## Sus scrofa GBP2 (Uncharacterized protein)

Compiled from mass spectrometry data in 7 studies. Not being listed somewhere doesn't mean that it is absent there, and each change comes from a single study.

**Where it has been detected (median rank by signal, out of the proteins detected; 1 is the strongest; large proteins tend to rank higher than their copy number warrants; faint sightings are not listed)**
proximal colon [#330 of 3500 (1 study)]
cecum [#660 of 3500 (1 study)]
peripheral blood mononuclear cells [#650 of 2800 (1 study)]
jejunum [#760 of 3500 (1 study)]
endometrium [#1600 of 5100 (1 study)]
duodenum [#1300 of 3500 (1 study)]
ileum [#1400 of 3300 (1 study)]
stomach pylorus [#1600 of 3000 (1 study)]
stomach fundus [#1600 of 2400 (1 study)]
distal colon [#2000 of 3200 (1 study)]
lung lower lobe [#2200 of 3200 (1 study)]
lung [#2900 of 4600 (1 study)]
lung [#3300 of 6100 (1 study)]
left ventricle [#3100 of 5000 (1 study)]
right atrium [#3400 of 5200 (1 study)]
right ventricle [#3400 of 5000 (1 study)]
left atrium [#3600 of 5200 (1 study)]